## mut – Methylmalonyl-CoA isomerase in Danio rerio

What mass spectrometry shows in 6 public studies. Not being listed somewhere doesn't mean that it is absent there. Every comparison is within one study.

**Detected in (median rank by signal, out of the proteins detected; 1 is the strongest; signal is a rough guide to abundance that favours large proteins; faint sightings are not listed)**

- ventricle [no. 220 of 5000 (1 study)]
- atrium [no. 250 of 5300 (1 study)]
- heart ventricle [no. 210 of 440 (1 study)]
- larva [no. 790 of 6000 (1 study)]
- larval trunk [no. 1000 of 5700 (1 study)]
- eye [no. 730 of 2700 (1 study)]
- embryo [no. 1500 of 7700 (1 study)]

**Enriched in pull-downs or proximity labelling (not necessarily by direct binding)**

- AHA-labeled (4 mM, 48 h) vs unlabeled control [BONCAT (DBCO-agarose click) pull-downs from whole zebrafish larvae]: 3.5x (n=3)